# Vesicle-associated membrane protein 722 (LOC100191650) in Zea mays

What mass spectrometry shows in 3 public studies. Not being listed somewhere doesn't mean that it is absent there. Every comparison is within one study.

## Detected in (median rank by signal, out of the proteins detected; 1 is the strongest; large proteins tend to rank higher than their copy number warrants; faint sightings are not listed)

root | #730 of 1600 (2 studies, 520 to 950)

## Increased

roots of popcorn inbred line L80 (low nitrogen use efficiency) at V6 stage | low nitrogen (10% N) vs high nitrogen (100% N) | 2.1-fold (n=3)

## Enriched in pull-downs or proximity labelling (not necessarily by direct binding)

streptavidin pull-downs from shoot apices of maize plants treated with biotin vs streptavidin pull-downs from shoot apices of maize non-transgenic plants treated with biotin | BAM1D-TurboID pull-down vs non-transgenic pull-down | 3.8-fold (n=3)